Title: yttA Uncharacterized membrane protein YttA in Bacillus subtilis

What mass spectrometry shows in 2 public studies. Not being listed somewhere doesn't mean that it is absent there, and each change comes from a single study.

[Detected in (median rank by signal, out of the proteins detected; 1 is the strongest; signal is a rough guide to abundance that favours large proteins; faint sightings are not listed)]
pellicle biofilm — no. 1700 of 2500 (1 study)

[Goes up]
Bacillus subtilis PY79 cells with clean deletion of rsbRA-rsbS and all other stressosome components; 3% ethanol (60 min) vs untreated, in stressosome deletion strain: 2-fold (n=3)
pellicle biofilm of Bacillus subtilis NCIB 3610; 20 h vs 8 h of biofilm growth: 2-fold (n=3)